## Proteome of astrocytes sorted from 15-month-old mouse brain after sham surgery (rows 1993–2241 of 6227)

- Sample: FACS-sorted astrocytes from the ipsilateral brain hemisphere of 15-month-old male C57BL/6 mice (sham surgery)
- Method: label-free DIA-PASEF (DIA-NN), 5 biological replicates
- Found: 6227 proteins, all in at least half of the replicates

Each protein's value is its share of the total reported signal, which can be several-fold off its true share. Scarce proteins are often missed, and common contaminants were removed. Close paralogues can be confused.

1993. Tcea1, Transcription elongation factor A protein 1: 61 ppm
1994. Ppig, Peptidyl-prolyl cis-trans isomerase G: 61 ppm
1995. Acaca, Acetyl-CoA carboxylase 1: 61 ppm
1996. Pdap1, 28 kDa heat- and acid-stable phosphoprotein: 61 ppm
1997. Ipo7, Importin-7: 61 ppm
1998. Adprh, ADP-ribosylhydrolase ARH1: 61 ppm
1999. Wdr5, WD repeat-containing protein 5: 61 ppm
2000. Marcksl1, MARCKS-related protein: 61 ppm
2001. Gcc2, GRIP and coiled-coil domain-containing protein 2: 61 ppm
2002. Celf1, CUGBP Elav-like family member 1: 61 ppm
2003. Atg3, Ubiquitin-like-conjugating enzyme ATG3: 61 ppm
2004. Cask, Peripheral plasma membrane protein CASK: 61 ppm
2005. Mcu, Calcium uniporter protein, mitochondrial: 60 ppm
2006. Dhx15, ATP-dependent RNA helicase DHX15: 60 ppm
2007. Tha1, L-threonine aldolase: 60 ppm
2008. Pam16, Mitochondrial import inner membrane translocase subunit TIM16: 60 ppm
2009. Nudt5, ADP-sugar pyrophosphatase: 60 ppm
2010. Tgm2, Protein-glutamine gamma-glutamyltransferase 2: 60 ppm
2011. Thnsl1, Threonine synthase-like 1: 60 ppm
2012. Polr2a, DNA-directed RNA polymerase II subunit RPB1: 60 ppm
2013. Nup210, Nuclear pore membrane glycoprotein 210: 60 ppm
2014. Cwc15, Spliceosome-associated protein CWC15 homolog: 60 ppm
2015. Ensa, Alpha-endosulfine: 60 ppm
2016. Clptm1, Putative lipid scramblase CLPTM1: 60 ppm
2017. Mcat, Malonyl-CoA-acyl carrier protein transacylase, mitochondrial: 60 ppm
2018. Cpq, Carboxypeptidase Q: 60 ppm
2019. Sirt5, NAD-dependent protein deacylase sirtuin-5, mitochondrial: 60 ppm
2020. Hip1r, Huntingtin-interacting protein 1-related protein: 60 ppm
2021. Rps26, Small ribosomal subunit protein eS26: 60 ppm
2022. Dnajb11, DnaJ homolog subfamily B member 11: 59 ppm
2023. Bzw1, eIF5-mimic protein 2: 59 ppm
2024. Snrnp70, U1 small nuclear ribonucleoprotein 70 kDa: 59 ppm
2025. Mybbp1a, Myb-binding protein 1A: 59 ppm
2026. Zhx2, Zinc fingers and homeoboxes protein 2: 59 ppm
2027. Ola1, Obg-like ATPase 1: 59 ppm
2028. Dctn5, Dynactin subunit 5: 59 ppm
2029. Mia3, Transport and Golgi organization protein 1 homolog: 59 ppm
2030. Bclaf1, Bcl-2-associated transcription factor 1: 59 ppm
2031. Gosr2, Golgi SNAP receptor complex member 2: 59 ppm
2032. Copa, Coatomer subunit alpha: 59 ppm
2033. Phkg1, Phosphorylase b kinase gamma catalytic chain, skeletal muscle/heart isoform: 59 ppm
2034. Rcn1, Reticulocalbin-1: 59 ppm
2035. Ptcd3, Small ribosomal subunit protein mS39: 59 ppm
2036. Nup85, Nuclear pore complex protein Nup85: 59 ppm
2037. Wnk1, Serine/threonine-protein kinase WNK1: 59 ppm
2038. Srsf6, Serine/arginine-rich splicing factor 6: 59 ppm
2039. Aga, N(4)-(beta-N-acetylglucosaminyl)-L-asparaginase: 59 ppm
2040. Bola2, BolA-like protein 2: 59 ppm
2041. Eif3a, Eukaryotic translation initiation factor 3 subunit A: 59 ppm
2042. Mrps26, Small ribosomal subunit protein mS26: 59 ppm
2043. Chst1, Carbohydrate sulfotransferase 1: 59 ppm
2044. Parva, Alpha-parvin: 58 ppm
2045. Cyfip1, Cytoplasmic FMR1-interacting protein 1: 58 ppm
2046. Tsga10, Testis-specific gene 10 protein: 58 ppm
2047. Lancl1, Glutathione S-transferase LANCL1: 58 ppm
2048. Nucb2, Nucleobindin-2: 58 ppm
2049. Creg1, Protein CREG1: 58 ppm
2050. Mras, Ras-related protein M-Ras: 58 ppm
2051. Rpl5, Large ribosomal subunit protein uL18: 58 ppm
2052. Itga6, Integrin alpha-6: 58 ppm
2053. Igbp1, Immunoglobulin-binding protein 1: 58 ppm
2054. Ralb, Ras-related protein Ral-B: 58 ppm
2055. Nup160, Nuclear pore complex protein Nup160: 58 ppm
2056. Sdf2, Stromal cell-derived factor 2: 58 ppm
2057. Sdhd, Succinate dehydrogenase [ubiquinone] cytochrome b small subunit, mitochondrial: 58 ppm
2058. Mrps30, Large ribosomal subunit protein mL65: 58 ppm
2059. Rnaset2a/Rnaset2b, Ribonuclease T2-A: 58 ppm
2060. Mtch1, Mitochondrial carrier homolog 1: 58 ppm
2061. Atp6v1e1, V-type proton ATPase subunit E 1: 58 ppm
2062. Il18, Interleukin-18: 58 ppm
2063. Cnot1, CCR4-NOT transcription complex subunit 1: 58 ppm
2064. Exosc8, Exosome complex component RRP43: 58 ppm
2065. Stx1a, Syntaxin-1A: 58 ppm
2066. Dock1, Dedicator of cytokinesis protein 1: 58 ppm
2067. Tsfm, Elongation factor Ts, mitochondrial: 58 ppm
2068. Ubap2l, Ubiquitin-associated protein 2-like: 58 ppm
2069. Vps18, Vacuolar protein sorting-associated protein 18 homolog: 58 ppm
2070. Kars1, Lysine--tRNA ligase: 58 ppm
2071. Srsf11, Serine and arginine-rich splicing factor 11: 58 ppm
2072. Rras, Ras-related protein R-Ras: 58 ppm
2073. Czib, CXXC motif containing zinc binding protein: 58 ppm
2074. Mrpl43, Large ribosomal subunit protein mL43: 58 ppm
2075. Cdc5l, Cell division cycle 5-like protein: 58 ppm
2076. Ldhd, Probable D-lactate dehydrogenase, mitochondrial: 58 ppm
2077. Smpd1, Sphingomyelin phosphodiesterase: 57 ppm
2078. Lims1, LIM and senescent cell antigen-like-containing domain protein 1: 57 ppm
2079. Mbnl2, Muscleblind-like protein 2: 57 ppm
2080. Mvd, Diphosphomevalonate decarboxylase: 57 ppm
2081. Nup37, Nucleoporin Nup37: 57 ppm
2082. Borcs5, BLOC-1-related complex subunit 5: 57 ppm
2083. Ddhd1, Phospholipase DDHD1: 57 ppm
2084. FAM120A, Constitutive coactivator of PPAR-gamma-like protein 1: 57 ppm
2085. Fut9, 4-galactosyl-N-acetylglucosaminide 3-alpha-L-fucosyltransferase 9: 57 ppm
2086. Uckl1, Uridine-cytidine kinase-like 1: 57 ppm
2087. Tsc22d4, TSC22 domain family protein 4: 57 ppm
2088. Ubtf, Nucleolar transcription factor 1: 57 ppm
2089. Tars1, Threonine--tRNA ligase 1, cytoplasmic: 57 ppm
2090. Scg3, Secretogranin-3: 57 ppm
2091. Thoc7, THO complex subunit 7 homolog: 57 ppm
2092. Tomm5, Mitochondrial import receptor subunit TOM5 homolog: 57 ppm
2093. Tial1, Nucleolysin TIAR: 57 ppm
2094. Rpl28, Large ribosomal subunit protein eL28: 57 ppm
2095. Jup, Junction plakoglobin: 57 ppm
2096. Mindy2, Ubiquitin carboxyl-terminal hydrolase MINDY-2: 57 ppm
2097. Hmbox1, Homeobox-containing protein 1: 57 ppm
2098. Ablim1, Actin-binding LIM protein 1: 57 ppm
2099. Adss2, Adenylosuccinate synthetase isozyme 2: 57 ppm
2100. Emd, Emerin: 56 ppm
2101. Elp4, Elongator complex protein 4: 56 ppm
2102. Nup205, Nucleoporin 205: 56 ppm
2103. Sorbs3, Vinexin: 56 ppm
2104. Arpp19, cAMP-regulated phosphoprotein 19: 56 ppm
2105. Hebp1, Heme-binding protein 1: 56 ppm
2106. Arpin, Arpin: 56 ppm
2107. Mcur1, Mitochondrial calcium uniporter regulator 1: 56 ppm
2108. Camk2b, Calcium/calmodulin-dependent protein kinase type II subunit beta: 56 ppm
2109. Btf3, Transcription factor BTF3: 56 ppm
2110. Plin3, Perilipin-3: 56 ppm
2111. Kctd12, BTB/POZ domain-containing protein KCTD12: 56 ppm
2112. Tm9sf4, Transmembrane 9 superfamily member 4: 56 ppm
2113. Trpm3, Transient receptor potential cation channel subfamily M member 3: 56 ppm
2114. Taco1, Translational activator of cytochrome c oxidase 1: 56 ppm
2115. Skic8, Superkiller complex protein 8: 56 ppm
2116. Gfm1, Elongation factor G, mitochondrial: 56 ppm
2117. Exoc7, Exocyst complex component 7: 56 ppm
2118. Esyt1, Extended synaptotagmin-1: 56 ppm
2119. Nhp2, H/ACA ribonucleoprotein complex subunit 2: 56 ppm
2120. Smap, Small acidic protein: 56 ppm
2121. Echdc2, Enoyl-CoA hydratase domain-containing protein 2, mitochondrial: 56 ppm
2122. Uqcc1, Ubiquinol-cytochrome c reductase complex assembly factor 1: 56 ppm
2123. Dbn1, Drebrin: 56 ppm
2124. Atxn2l, Ataxin-2-like protein: 55 ppm
2125. Ppme1, Protein phosphatase methylesterase 1: 55 ppm
2126. Vps28, Vacuolar protein sorting-associated protein 28 homolog: 55 ppm
2127. Mpp2, MAGUK p55 subfamily member 2: 55 ppm
2128. Cpped1, Serine/threonine-protein phosphatase CPPED1: 55 ppm
2129. Necap1, Adaptin ear-binding coat-associated protein 1: 55 ppm
2130. Nup88, Nuclear pore complex protein Nup88: 55 ppm
2131. Ppih, Peptidyl-prolyl cis-trans isomerase H: 55 ppm
2132. Fut8, Alpha-(1,6)-fucosyltransferase: 55 ppm
2133. Tmem9b, Transmembrane protein 9B: 55 ppm
2134. Smarca5, SWI/SNF-related matrix-associated actin-dependent regulator of chromatin subfamily A member 5: 55 ppm
2135. Dek, Protein DEK: 55 ppm
2136. Dpysl4, Dihydropyrimidinase-related protein 4: 55 ppm
2137. Nt5c3a, Cytosolic 5'-nucleotidase 3A: 55 ppm
2138. Blvrb, Flavin reductase (NADPH): 55 ppm
2139. Commd6, COMM domain-containing protein 6: 55 ppm
2140. Zfr, Zinc finger RNA-binding protein: 55 ppm
2141. Prrc1, Protein PRRC1: 55 ppm
2142. Uchl5, Ubiquitin carboxyl-terminal hydrolase isozyme L5: 55 ppm
2143. Spryd4, SPRY domain-containing protein 4: 55 ppm
2144. Rabggtb, Geranylgeranyl transferase type-2 subunit beta: 55 ppm
2145. Pcyt2, Ethanolamine-phosphate cytidylyltransferase: 55 ppm
2146. Sec23ip, SEC23-interacting protein: 55 ppm
2147. Dcaf7, DDB1- and CUL4-associated factor 7: 55 ppm
2148. Ubqln4, Ubiquilin-4: 55 ppm
2149. Aqr, RNA helicase aquarius: 55 ppm
2150. Macroh2a2, Core histone macro-H2A.2: 55 ppm
2151. Nucks1, Nuclear ubiquitous casein and cyclin-dependent kinase substrate 1: 55 ppm
2152. Syngr3, Synaptogyrin-3: 55 ppm
2153. Rap1gap, Rap1 GTPase-activating protein 1: 55 ppm
2154. Rap1a, Ras-related protein Rap-1A: 55 ppm
2155. Tpm2, Tropomyosin beta chain: 55 ppm
2156. Kcna1, Potassium voltage-gated channel subfamily A member 1: 55 ppm
2157. Coq3, Ubiquinone biosynthesis O-methyltransferase, mitochondrial: 54 ppm
2158. Eif3c, Eukaryotic translation initiation factor 3 subunit C: 54 ppm
2159. Tdrkh, Tudor and KH domain-containing protein: 54 ppm
2160. Top2b, DNA topoisomerase 2-beta: 54 ppm
2161. Mtfp1, Mitochondrial fission process protein 1: 54 ppm
2162. Cbx5, Chromobox protein homolog 5: 54 ppm
2163. Gorasp2, Golgi reassembly-stacking protein 2: 54 ppm
2164. Mtap, S-methyl-5'-thioadenosine phosphorylase: 54 ppm
2165. Sf3b5, Splicing factor 3B subunit 5: 54 ppm
2166. Cpne1, Copine-1: 54 ppm
2167. Enpp4, Bis(5'-adenosyl)-triphosphatase enpp4: 54 ppm
2168. Spata18, Mitochondria-eating protein: 54 ppm
2169. Slc13a5, Na(+)/citrate cotransporter: 54 ppm
2170. Ints14, Integrator complex subunit 14: 54 ppm
2171. Wbp11, WW domain-binding protein 11: 54 ppm
2172. Specc1, Cytospin-B: 54 ppm
2173. Clstn1, Calsyntenin-1: 54 ppm
2174. Sparc, SPARC: 54 ppm
2175. Atp2b2, Plasma membrane calcium-transporting ATPase 2: 54 ppm
2176. IntS13, Integrator complex subunit 13: 54 ppm
2177. Ube2h, Ubiquitin-conjugating enzyme E2 H: 53 ppm
2178. Cdc16, Cell division cycle protein 16 homolog: 53 ppm
2179. Map6, Microtubule-associated protein 6: 53 ppm
2180. Aprt, Adenine phosphoribosyltransferase: 53 ppm
2181. Inpp1, Inositol polyphosphate 1-phosphatase: 53 ppm
2182. Arl2, ADP-ribosylation factor-like protein 2: 53 ppm
2183. Slc7a5, Large neutral amino acids transporter small subunit 1: 53 ppm
2184. Slc30a9, Proton-coupled zinc antiporter SLC30A9, mitochondrial: 53 ppm
2185. Fv1, Friend virus susceptibility protein 1: 53 ppm
2186. Afg1l, AFG1-like ATPase: 53 ppm
2187. Bloc1s2, Biogenesis of lysosome-related organelles complex 1 subunit 2: 53 ppm
2188. Micos10, MICOS complex subunit Mic10: 53 ppm
2189. Ufd1, Ubiquitin recognition factor in ER-associated degradation protein 1: 53 ppm
2190. Mtrex, Exosome RNA helicase MTR4: 53 ppm
2191. Snf8, Vacuolar-sorting protein SNF8: 53 ppm
2192. B4gat1, Beta-1,4-glucuronyltransferase 1: 53 ppm
2193. Apip, Methylthioribulose-1-phosphate dehydratase: 53 ppm
2194. Ccdc6, Coiled-coil domain-containing protein 6: 53 ppm
2195. Trappc2, Trafficking protein particle complex subunit 2: 53 ppm
2196. Gpr37l1, G-protein coupled receptor 37-like 1: 53 ppm
2197. Adprs, ADP-ribosylhydrolase ARH3: 53 ppm
2198. Mtx1, Metaxin-1: 53 ppm
2199. Stx4, Syntaxin-4: 53 ppm
2200. Ddx46, Probable ATP-dependent RNA helicase DDX46: 53 ppm
2201. Med30, Mediator of RNA polymerase II transcription subunit 30: 53 ppm
2202. Vps25, Vacuolar protein-sorting-associated protein 25: 52 ppm
2203. Ddx21, Nucleolar RNA helicase 2: 52 ppm
2204. Dst, Dystonin: 52 ppm
2205. Ndufaf7, Protein arginine methyltransferase NDUFAF7, mitochondrial: 52 ppm
2206. Hsd17b8, (3R)-3-hydroxyacyl-CoA dehydrogenase: 52 ppm
2207. Abcd2, ATP-binding cassette sub-family D member 2: 52 ppm
2208. Lgals3bp, Galectin-3-binding protein: 52 ppm
2209. Slmap, Sarcolemmal membrane-associated protein: 52 ppm
2210. Gmps, GMP synthase [glutamine-hydrolyzing]: 52 ppm
2211. Mrpl45, Large ribosomal subunit protein mL45: 52 ppm
2212. Anxa11, Annexin A11: 52 ppm
2213. Erc1, ELKS/Rab6-interacting/CAST family member 1: 52 ppm
2214. Tspan3, Tetraspanin-3: 52 ppm, found in 4 of 5
2215. Camk1, Calcium/calmodulin-dependent protein kinase type 1: 52 ppm
2216. Lsm7, U6 snRNA-associated Sm-like protein LSm7: 52 ppm
2217. Mrpl49, Large ribosomal subunit protein mL49: 52 ppm
2218. Mrpl41, Large ribosomal subunit protein mL41: 52 ppm
2219. Utrn, Utrophin: 52 ppm
2220. Omg, Oligodendrocyte-myelin glycoprotein: 52 ppm
2221. Mrps27, Small ribosomal subunit protein mS27: 52 ppm
2222. Metap2, Methionine aminopeptidase 2: 52 ppm
2223. Lrrc57, Leucine-rich repeat-containing protein 57: 52 ppm
2224. Hgs, Hepatocyte growth factor-regulated tyrosine kinase substrate: 52 ppm
2225. Nup50, Nuclear pore complex protein Nup50: 52 ppm
2226. Serpini1, Neuroserpin: 52 ppm
2227. Bles03, UPF0696 protein C11orf68 homolog: 52 ppm
2228. Tsnax, Translin-associated protein X: 52 ppm
2229. Znf326, DBIRD complex subunit ZNF326: 52 ppm
2230. Lactb2, Endoribonuclease LACTB2: 52 ppm
2231. Ppp1r2, Protein phosphatase inhibitor 2: 52 ppm
2232. Syap1, Synapse-associated protein 1: 52 ppm
2233. St3gal4, CMP-N-acetylneuraminate-beta-galactosamide-alpha-2,3-sialyltransferase 4: 51 ppm
2234. Stk3, Serine/threonine-protein kinase 3: 51 ppm
2235. Pard3, Partitioning defective 3 homolog: 51 ppm
2236. Wfs1, Wolframin: 51 ppm
2237. Pls1, Plastin-1: 51 ppm
2238. Irf2bpl, Probable E3 ubiquitin-protein ligase IRF2BPL: 51 ppm
2239. Stk39, STE20/SPS1-related proline-alanine-rich protein kinase: 51 ppm
2240. Fam169a, Soluble lamin-associated protein of 75 kDa: 51 ppm
2241. Gng11, Guanine nucleotide-binding protein G(I)/G(S)/G(O) subunit gamma-11: 51 ppm